## At4g17270 Putative MO25-like protein At4g17270 in Arabidopsis thaliana

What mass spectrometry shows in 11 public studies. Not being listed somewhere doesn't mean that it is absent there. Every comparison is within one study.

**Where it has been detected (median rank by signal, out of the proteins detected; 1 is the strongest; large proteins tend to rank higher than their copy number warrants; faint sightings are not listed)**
root — no. 1700 of 6600 (3 studies, 1000 to 2100)
shoot — no. 2300 of 6100 (2 studies, 2000 to 2700)
whole plant — no. 2900 of 7700 (2 studies, 2000 to 3700)
seedling — no. 2900 of 6100 (3 studies, 1900 to 3200)
seed — no. 4900 of 7800 (1 study)

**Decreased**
carbon starvation vs control with carbon — Arabidopsis thaliana Col-0 plants — 5.4× (n=4)
carbon starvation vs control with carbon, in atg5 knockout — Arabidopsis thaliana plants — 3× (n=4)
carbon starvation vs control with carbon, in atg7 knockout — Arabidopsis thaliana plants — 4× (n=4)
carbon starvation vs control with carbon, in atg8 nine-gene mutant — Arabidopsis thaliana plants — 2.7× (n=4)

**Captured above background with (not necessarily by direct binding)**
YFP-RH3 pull-down vs untransformed control, Pst DC3000 hrcC- inoculated — anti-GFP pull-downs from leaves of adult Arabidopsis thaliana plants inoculated with Pseudomonas syringae pv. tomato DC3000 hrcC- — quantified only in RH3 hrcC- (n=3)
YFP-RH3 pull-down vs untransformed control, Pst DC3000 (HopZ1a) inoculated — anti-GFP pull-downs from leaves of adult Arabidopsis thaliana plants inoculated with Pseudomonas syringae pv. tomato DC3000 (HopZ1a) — quantified only in RH3 HopZ1a (n=3)
MTF BirA mitochondrial pull-down vs wild-type control pull-down — streptavidin pull-downs of mitochondria from Arabidopsis thaliana root cell cultures — 3.4× (n=3)